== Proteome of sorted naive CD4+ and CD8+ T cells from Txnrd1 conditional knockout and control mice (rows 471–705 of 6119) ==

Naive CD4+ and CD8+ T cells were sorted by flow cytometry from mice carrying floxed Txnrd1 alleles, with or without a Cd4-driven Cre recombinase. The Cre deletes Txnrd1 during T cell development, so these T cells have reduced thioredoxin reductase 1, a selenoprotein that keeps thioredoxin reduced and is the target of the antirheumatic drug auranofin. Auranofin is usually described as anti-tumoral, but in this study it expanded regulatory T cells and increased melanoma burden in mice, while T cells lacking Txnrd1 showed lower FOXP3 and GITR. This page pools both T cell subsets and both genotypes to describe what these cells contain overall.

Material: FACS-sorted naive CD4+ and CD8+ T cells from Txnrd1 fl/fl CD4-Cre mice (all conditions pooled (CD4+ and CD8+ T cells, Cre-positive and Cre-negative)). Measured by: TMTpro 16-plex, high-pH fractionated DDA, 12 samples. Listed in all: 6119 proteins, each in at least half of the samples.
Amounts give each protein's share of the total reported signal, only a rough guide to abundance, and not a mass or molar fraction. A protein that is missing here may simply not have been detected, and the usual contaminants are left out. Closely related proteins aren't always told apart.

Acadl (Long-chain specific acyl-CoA dehydrogenase, mitochondrial) [P51174]: 0.038%; Rac2 (Ras-related C3 botulinum toxin substrate 2) [Q05144]: 0.038%; Prdx3 (Thioredoxin-dependent peroxide reductase, mitochondrial) [P20108]: 0.038%; Myh4 (Myosin-4) [Q5SX39]: 0.038%; Rab1a (small monomeric GTPase) [Q5SW88]: 0.038%; Safb (Scaffold attachment factor B1) [D3YXK2]: 0.038%; Vrk1 (Serine/threonine-protein kinase VRK1) [Q80X41]: 0.038%; Capn1 (Calpain-1 catalytic subunit) [O35350]: 0.037%; Sdhb (Succinate dehydrogenase [ubiquinone] iron-sulfur subunit, mitochondrial) [Q9CQA3]: 0.037%; Rps7 (Small ribosomal subunit protein eS7) [P62082]: 0.037%; Ptges3 (Prostaglandin E synthase 3) [Q9R0Q7]: 0.037%; Magoh/Magohb (Protein mago nashi homolog) [P61327]: 0.037%; Rps10 [A0A3B2W864]: 0.037%; H2-D1 (H-2 class I histocompatibility antigen, D-B alpha chain) [P01899]: 0.037%; Psme2 (Proteasome activator complex subunit 2) [P97372]: 0.037%; Acadvl (Very long-chain specific acyl-CoA dehydrogenase, mitochondrial) [P50544]: 0.037%; Rpl30 (Large ribosomal subunit protein eL30) [P62889]: 0.037%; Snrpa (U1 small nuclear ribonucleoprotein A) [Q62189]: 0.037%; Hnrnph1 (Heterogeneous nuclear ribonucleoprotein H) [O35737]: 0.037%; Ganab (Neutral alpha-glucosidase AB) [Q8BHN3]: 0.037%; Cnn2 (Calponin-2) [Q08093]: 0.037%; Rpl17 (Large ribosomal subunit protein uL22) [Q9CPR4]: 0.037%; Prdx4 (Peroxiredoxin-4) [O08807]: 0.037%; Suclg2 (Succinate--CoA ligase [GDP-forming] subunit beta, mitochondrial) [Q9Z2I8]: 0.037%; Hmgn5 (High mobility group nucleosome-binding domain-containing protein 5) [Q9JL35]: 0.037%; Hadh (Hydroxyacyl-coenzyme A dehydrogenase, mitochondrial) [Q61425]: 0.037%.
Rab11b/Rab11a (Ras-related protein Rab-11B) [P46638]: 0.036%; Cyfip2 (Cytoplasmic FMR1-interacting protein 2) [Q5SQX6]: 0.036%; Vav1 (Proto-oncogene vav) [P27870]: 0.036%; Inpp5d (Phosphatidylinositol 3,4,5-trisphosphate 5-phosphatase 1) [Q9ES52]: 0.036%; Rpl23a (Large ribosomal subunit protein uL23) [P62751]: 0.036%; Stt3a (Dolichyl-diphosphooligosaccharide--protein glycosyltransferase subunit STT3A) [P46978]: 0.036%; Ide (Insulin-degrading enzyme) [Q9JHR7]: 0.036%; Psmc5 (26S proteasome regulatory subunit 8) [P62196]: 0.036%; Rpl35 (Large ribosomal subunit protein uL29) [Q6ZWV7]: 0.036%; Sart3 (Spliceosome associated factor 3, U4/U6 recycling protein) [Q9JLI8]: 0.036%; Sf3a3 (Splicing factor 3A subunit 3) [Q9D554]: 0.036%; Psmd3 (26S proteasome non-ATPase regulatory subunit 3) [P14685]: 0.036%; Rpl35a (Large ribosomal subunit protein eL33) [O55142]: 0.036%; Prpf6 (Pre-mRNA-processing factor 6) [Q91YR7]: 0.036%; Ppp2ca (Serine/threonine-protein phosphatase 2A catalytic subunit alpha isoform) [P63330]: 0.036%; Srsf1 (Serine/arginine-rich splicing factor 1) [Q6PDM2]: 0.035%; Dbnl (Drebrin-like protein) [Q62418]: 0.035%; Glg1 (Golgi apparatus protein 1) [Q61543]: 0.035%; Nsf (Vesicle-fusing ATPase) [P46460]: 0.035%; Wdr82 (WD repeat-containing protein 82) [Q8BFQ4]: 0.035%; U2af2 (Splicing factor U2AF 65 kDa subunit) [P26369]: 0.035%; Ak2 (Adenylate kinase 2, mitochondrial) [Q9WTP6]: 0.035%; Rsl1d1 (Ribosomal L1 domain-containing protein 1) [Q8BVY0]: 0.035%; Caprin1 (Caprin-1) [Q60865]: 0.035%; Actr3 (Actin-related protein 3) [Q99JY9]: 0.035%; Lsp1 (Lymphocyte-specific protein 1) [P19973]: 0.035%.
Bzw2 (eIF5-mimic protein 1) [Q91VK1]: 0.035%; U2af1 (Splicing factor U2AF 35 kDa subunit) [Q9D883]: 0.035%; Got1 (Aspartate aminotransferase, cytoplasmic) [P05201]: 0.035%; Cacybp (Calcyclin-binding protein) [Q9CXW3]: 0.035%; Rbm39 (RNA-binding protein 39) [Q8VH51]: 0.035%; Arhgef6 (Rho guanine nucleotide exchange factor 6) [Q8K4I3]: 0.035%; Tpp2 (Tripeptidyl-peptidase 2) [Q64514]: 0.035%; Hnrnpab (Heterogeneous nuclear ribonucleoprotein A/B) [Q99020]: 0.035%; Pabpn1 (Polyadenylate-binding protein 2) [Q8CCS6]: 0.035%; Psmb2 (Proteasome subunit beta type-2) [Q9R1P3]: 0.035%; Eif4h (Eukaryotic translation initiation factor 4H) [Q9WUK2]: 0.035%; Ddx23 (Probable ATP-dependent RNA helicase DDX23) [D3Z0M9]: 0.035%; Idh2 (Isocitrate dehydrogenase [NADP], mitochondrial) [P54071]: 0.035%; Nolc1 (Nucleolar and coiled-body phosphoprotein 1) [E9Q5C9]: 0.034%; Srp72 (Signal recognition particle subunit SRP72) [F8VQC1]: 0.034%; Prkar1a (cAMP-dependent protein kinase type I-alpha regulatory subunit) [Q9DBC7]: 0.034%; Ahsa1 (Activator of 90 kDa heat shock protein ATPase homolog 1) [Q8BK64]: 0.034%; Sugt1 (Protein SGT1 homolog) [Q9CX34]: 0.034%; Chdh (Choline dehydrogenase, mitochondrial) [Q8BJ64]: 0.034%; Cux1 (Homeobox protein cut-like 1) [P53564]: 0.034%; Mcmbp (Mini-chromosome maintenance complex-binding protein) [Q8R3C0]: 0.034%; Tap2 (Antigen peptide transporter 2) [P36371]: 0.034%; Nsd2 (Histone-lysine N-methyltransferase NSD2) [Q8BVE8]: 0.034%; Pitpna (Phosphatidylinositol transfer protein alpha isoform) [P53810]: 0.034%; Surf6 (Surfeit locus protein 6) [P70279]: 0.034%; Rpl32 (Large ribosomal subunit protein eL32) [P62911]: 0.034%.
Rpsa (Small ribosomal subunit protein uS2) [P14206]: 0.034%; Nipbl (Nipped-B-like protein) [Q6KCD5]: 0.034%; Rpl10a (Large ribosomal subunit protein uL1) [P53026]: 0.034%; Lig1 (DNA ligase 1) [P37913]: 0.034%; Prdx6 (Peroxiredoxin-6) [O08709]: 0.034%; Csk (Tyrosine-protein kinase CSK) [P41241]: 0.034%; Rock1 (Rho-associated protein kinase 1) [P70335]: 0.034%; Gpd2 (Glycerol-3-phosphate dehydrogenase, mitochondrial) [Q64521]: 0.034%; Arid1a (AT-rich interactive domain-containing protein 1A) [A2BH40]: 0.034%; Fen1 (Flap endonuclease 1) [P39749]: 0.033%; Mndal (Myeloid cell nuclear differentiation antigen-like protein) [D0QMC3]: 0.033%; Psma4 (Proteasome subunit alpha type-4) [Q9R1P0]: 0.033%; Snx2 (Sorting nexin-2) [Q9CWK8]: 0.033%; Thoc2 (THO complex subunit 2) [B1AZI6]: 0.033%; Srp54 (Signal recognition particle subunit SRP54) [P14576]: 0.033%; Atp1b3 (Sodium/potassium-transporting ATPase subunit beta-3) [P97370]: 0.033%; Umps (Uridine 5'-monophosphate synthase) [P13439]: 0.033%; Rps6ka3 (Ribosomal protein S6 kinase alpha-3) [P18654]: 0.033%; Ddx42 (ATP-dependent RNA helicase DDX42) [Q810A7]: 0.033%; Aldh18a1 (Delta-1-pyrroline-5-carboxylate synthase) [Q9Z110]: 0.033%; Mapre1 (Microtubule-associated protein RP/EB family member 1) [Q61166]: 0.033%; Ilf3 (Interleukin enhancer-binding factor 3) [Q9Z1X4]: 0.033%; Suclg1 (Succinate--CoA ligase [ADP/GDP-forming] subunit alpha, mitochondrial) [Q9WUM5]: 0.033%; Tbl1xr1 (F-box-like/WD repeat-containing protein TBL1XR1) [Q8BHJ5]: 0.033%; St13 (Hsc70-interacting protein) [Q99L47]: 0.033%; Eif3i (Eukaryotic translation initiation factor 3 subunit I) [Q9QZD9]: 0.033%.
Bcap31 (B-cell receptor-associated protein 31) [Q61335]: 0.033%; Tmod3 (Tropomodulin-3) [Q9JHJ0]: 0.033%; Dek (Protein DEK) [Q7TNV0]: 0.033%; Ppid (Peptidyl-prolyl cis-trans isomerase D) [Q9CR16]: 0.033%; Fus (RNA-binding protein FUS) [P56959]: 0.033%; Rps8 (Small ribosomal subunit protein eS8) [P62242]: 0.032%; Nup107 (Nuclear pore complex protein Nup107) [Q8BH74]: 0.032%; Fkbp3 (Peptidyl-prolyl cis-trans isomerase FKBP3) [Q62446]: 0.032%; Nudc (Nuclear migration protein nudC) [O35685]: 0.032%; Psma5 (Proteasome subunit alpha type-5) [Q9Z2U1]: 0.032%; Ptpa (Serine/threonine-protein phosphatase 2A activator) [P58389]: 0.032%; Ppib (Peptidyl-prolyl cis-trans isomerase B) [P24369]: 0.032%; Sh3bgrl3 (SH3 domain-binding glutamic acid-rich-like protein 3) [Q91VW3]: 0.032%; Ddx6 (Probable ATP-dependent RNA helicase DDX6) [P54823]: 0.032%; Cyb5r3 (NADH-cytochrome b5 reductase 3) [Q9DCN2]: 0.032%; Sin3a (Paired amphipathic helix protein Sin3a) [Q60520]: 0.032%; Psmd2 (26S proteasome non-ATPase regulatory subunit 2) [Q8VDM4]: 0.032%; Xrcc6 (X-ray repair cross-complementing protein 6) [P23475]: 0.032%; Ddx18 (ATP-dependent RNA helicase DDX18) [Q8K363]: 0.032%; Themis (Protein THEMIS) [Q8BGW0]: 0.032%; Sar1a (Small COPII coat GTPase SAR1A) [P36536]: 0.032%; Ephx1 (Epoxide hydrolase 1) [Q9D379]: 0.032%; Wdr12 (Ribosome biogenesis protein WDR12) [Q9JJA4]: 0.032%; Bin2 (Bridging integrator 2) [D3Z6Q9]: 0.032%; Thumpd1 (THUMP domain-containing protein 1) [Q99J36]: 0.032%; Rpl10/Rpl10l (Large ribosomal subunit protein uL16) [Q6ZWV3]: 0.032%.
Cmas (N-acylneuraminate cytidylyltransferase) [Q99KK2]: 0.032%; Tbl3 (Transducin beta-like protein 3) [Q8C4J7]: 0.031%; Lap3 (Cytosol aminopeptidase) [Q9CPY7]: 0.031%; Atp5f1e (ATP synthase F(1) complex subunit epsilon, mitochondrial) [P56382]: 0.031%; Psmd14 (26S proteasome non-ATPase regulatory subunit 14) [O35593]: 0.031%; Atraid (All-trans retinoic acid-induced differentiation factor) [Q6PGD0]: 0.031%; Ptpn6 (Tyrosine-protein phosphatase non-receptor type 6) [P29351]: 0.031%; Kif5b (Kinesin-1 heavy chain) [Q61768]: 0.031%; Map4 (Microtubule-associated protein 4) [P27546]: 0.031%; Hnrnpul1 (Heterogeneous nuclear ribonucleoprotein U-like protein 1) [Q8VDM6]: 0.031%; Adsl (Adenylosuccinate lyase) [P54822]: 0.031%; Actl6a (Actin-like protein 6A) [Q9Z2N8]: 0.031%; Pdlim1 (PDZ and LIM domain protein 1) [O70400]: 0.031%; Ass1 (Argininosuccinate synthase) [P16460]: 0.031%; Nat10 (RNA cytidine acetyltransferase) [Q8K224]: 0.031%; Snrpd1 (Small nuclear ribonucleoprotein Sm D1) [P62315]: 0.031%; Rtcb (RNA-splicing ligase RtcB homolog) [Q99LF4]: 0.031%; Snrnp40 (U5 small nuclear ribonucleoprotein 40 kDa protein) [Q6PE01]: 0.031%; Rigi (Antiviral innate immune response receptor RIG-I) [Q6Q899]: 0.031%; Prpf4 (U4/U6 small nuclear ribonucleoprotein Prp4) [Q9DAW6]: 0.031%; Ada (Adenosine deaminase) [P03958]: 0.031%; Heatr1 (HEAT repeat-containing protein 1) [G3X9B1]: 0.031%; Srsf7 (Serine/arginine-rich splicing factor 7) [Q8BL97]: 0.031%; Rab7a (Ras-related protein Rab-7a) [P51150]: 0.031%; Rpl19 (Large ribosomal subunit protein eL19) [P84099]: 0.031%; Ap1b1 (AP-1 complex subunit beta-1) [O35643]: 0.031%.
Crip1 (Cysteine-rich protein 1) [P63254]: 0.031%; Lman2 (Vesicular integral-membrane protein VIP36) [Q9DBH5]: 0.031%; Stk10 (Serine/threonine-protein kinase 10) [O55098]: 0.031%; Diaph1 (Protein diaphanous homolog 1) [O08808]: 0.031%; Sod2 (Superoxide dismutase [Mn], mitochondrial) [P09671]: 0.031%; Abce1 (ATP-binding cassette sub-family E member 1) [P61222]: 0.031%; Impdh2 (Inosine-5'-monophosphate dehydrogenase 2) [P24547]: 0.031%; Ppp1cb (Serine/threonine-protein phosphatase PP1-beta catalytic subunit) [P62141]: 0.03%; Fdps (Farnesyl pyrophosphate synthase) [Q920E5]: 0.03%; Aqr (RNA helicase aquarius) [Q8CFQ3]: 0.03%; Capg (Macrophage-capping protein) [P24452]: 0.03%; Rpl36 (Large ribosomal subunit protein eL36) [P47964]: 0.03%; Ivd (Isovaleryl-CoA dehydrogenase, mitochondrial) [Q9JHI5]: 0.03%; Pycr2 (Pyrroline-5-carboxylate reductase 2) [Q922Q4]: 0.03%; Eif2s3x/Eif2s3y (Eukaryotic translation initiation factor 2 subunit 3, X-linked) [Q9Z0N1]: 0.03%; Atp5po (ATP synthase peripheral stalk subunit OSCP, mitochondrial) [Q9DB20]: 0.03%; Ctnnbl1 (Beta-catenin-like protein 1) [Q9CWL8]: 0.03%; Ran/Rasl2-9 (GTP-binding nuclear protein Ran) [P62827]: 0.03%; Ccar1 (Cell division cycle and apoptosis regulator protein 1) [Q8CH18]: 0.03%; Cox5b (Cytochrome c oxidase subunit 5B, mitochondrial) [P19536]: 0.03%; Raly (RNA-binding protein Raly) [Q64012]: 0.03%; Pfas (Phosphoribosylformylglycinamidine synthase) [Q5SUR0]: 0.03%; Zap70 (Tyrosine-protein kinase ZAP-70) [P43404]: 0.03%; Sp110 (Sp110 nuclear body protein) [Q8BVK9]: 0.03%; Tra2b (Transformer-2 protein homolog beta) [P62996]: 0.03%; Mrto4 (mRNA turnover protein 4 homolog) [Q9D0I8]: 0.03%.
Casp8 (Caspase-8) [O89110]: 0.03%; Acot2/Acot1 (Acyl-coenzyme A thioesterase 2, mitochondrial) [Q9QYR9]: 0.03%; Itgal (Integrin alpha-L) [P24063]: 0.03%; Rpl14 (Large ribosomal subunit protein eL14) [Q9CR57]: 0.03%; Srpk1 (SRSF protein kinase 1) [O70551]: 0.03%; Ddost (Dolichyl-diphosphooligosaccharide--protein glycosyltransferase 48 kDa subunit) [O54734]: 0.03%; Ahctf1 (Protein ELYS) [Q8CJF7]: 0.03%; Uqcrb (Cytochrome b-c1 complex subunit 7) [Q9D855]: 0.03%; Pml (Protein PML) [Q60953]: 0.03%; Dis3 (Exosome complex exonuclease RRP44) [Q9CSH3]: 0.03%; Arpc5 (Actin-related protein 2/3 complex subunit 5) [Q9CPW4]: 0.029%; Snrpa1 (U2 small nuclear ribonucleoprotein A') [P57784]: 0.029%; Acad9 (Complex I assembly factor ACAD9, mitochondrial) [Q8JZN5]: 0.029%; Psmd7 (26S proteasome non-ATPase regulatory subunit 7) [P26516]: 0.029%; Fh (Fumarate hydratase, mitochondrial) [P97807]: 0.029%; Acat1 (Acetyl-CoA acetyltransferase, mitochondrial) [Q8QZT1]: 0.029%; Bdh1 (D-beta-hydroxybutyrate dehydrogenase, mitochondrial) [Q80XN0]: 0.029%; Puf60 (Poly(U)-binding-splicing factor PUF60) [Q3UEB3]: 0.029%; Gbp7 (Guanylate-binding protein 7) [Q91Z40]: 0.029%; Eef1d (Elongation factor 1-delta) [P57776]: 0.029%; Skp1 (S-phase kinase-associated protein 1) [Q9WTX5]: 0.029%; Rrp12 (RRP12-like protein) [Q6P5B0]: 0.029%; Rab8a (Ras-related protein Rab-8A) [P55258]: 0.029%; Rps24 (Small ribosomal subunit protein eS24) [P62849]: 0.029%; Pes1 (Pescadillo homolog) [Q9EQ61]: 0.029%; Snrnp70 (U1 small nuclear ribonucleoprotein 70 kDa) [Q62376]: 0.029%.
Tgtp1/Tgtp2 (T-cell-specific guanine nucleotide triphosphate-binding protein 1) [Q62293]: 0.029%; Sri (Sorcin) [Q6P069]: 0.029%; Slc25a4 (ADP/ATP translocase 1) [P48962]: 0.029%; Septin7 (Septin-7) [O55131]: 0.029%; Cdc37 (Hsp90 co-chaperone Cdc37) [Q61081]: 0.029%; Ubr2 (E3 ubiquitin-protein ligase UBR2) [Q6WKZ8]: 0.029%; Mars1 (Methionine--tRNA ligase, cytoplasmic) [Q68FL6]: 0.028%; Chordc1 (Cysteine and histidine-rich domain-containing protein 1) [Q9D1P4]: 0.028%; Eif3b (Eukaryotic translation initiation factor 3 subunit B) [Q8JZQ9]: 0.028%; Pnpt1 (Polyribonucleotide nucleotidyltransferase 1, mitochondrial) [Q8K1R3]: 0.028%; Larp1 (La-related protein 1) [Q6ZQ58]: 0.028%; Atrx (Transcriptional regulator ATRX) [Q61687]: 0.028%; Glo1 (Lactoylglutathione lyase) [Q9CPU0]: 0.028%; Arglu1 (Arginine and glutamate-rich protein 1) [Q3UL36]: 0.028%; Hcls1 (Hematopoietic lineage cell-specific protein) [P49710]: 0.028%; Npepps (Puromycin-sensitive aminopeptidase) [Q11011]: 0.028%; Ndufv1 (NADH dehydrogenase [ubiquinone] flavoprotein 1, mitochondrial) [Q91YT0]: 0.028%; Srsf3 (Serine/arginine-rich splicing factor 3) [P84104]: 0.028%; Hnrnpll (Heterogeneous nuclear ribonucleoprotein L-like) [Q921F4]: 0.028%; Prps1 (Ribose-phosphate pyrophosphokinase 1) [Q9D7G0]: 0.028%; Supt6h (Transcription elongation factor SPT6) [Q62383]: 0.028%; Psmc1 (26S proteasome regulatory subunit 4) [P62192]: 0.028%; Capza1 (F-actin-capping protein subunit alpha-1) [P47753]: 0.028%; Cbx5 (Chromobox protein homolog 5) [Q61686]: 0.028%; Rangap1 (Ran GTPase-activating protein 1) [P46061]: 0.028%; Ddx19a (ATP-dependent RNA helicase DDX19A) [Q61655]: 0.028%.
Sltm (SAFB-like transcription modulator) [Q8CH25]: 0.028%.